Oryza sativa RPL30, Large ribosomal subunit protein eL30

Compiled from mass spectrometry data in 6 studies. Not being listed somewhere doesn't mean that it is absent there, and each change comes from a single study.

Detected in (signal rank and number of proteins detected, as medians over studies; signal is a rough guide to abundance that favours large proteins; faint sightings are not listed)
seed  no. 1100 of 6000 (1 study)
seedling  no. 920 of 4200 (1 study)
leaf  no. 1400 of 7500 (3 studies, 610 to 4400)
cultured cells  no. 860 of 1900 (1 study)
shoot  no. 1400 of 4300 (1 study)
shoot (Oryza sativa with Rhizoctonia solani)  no. 1400 of 4300 (1 study)

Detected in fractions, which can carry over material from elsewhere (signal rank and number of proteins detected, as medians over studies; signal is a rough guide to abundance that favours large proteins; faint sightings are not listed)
shoot, extracellular vesicles  no. 1200 of 3900 (1 study)

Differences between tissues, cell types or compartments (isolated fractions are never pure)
Oryza sativa | seed vs leaf | 6.8-fold higher (n=3)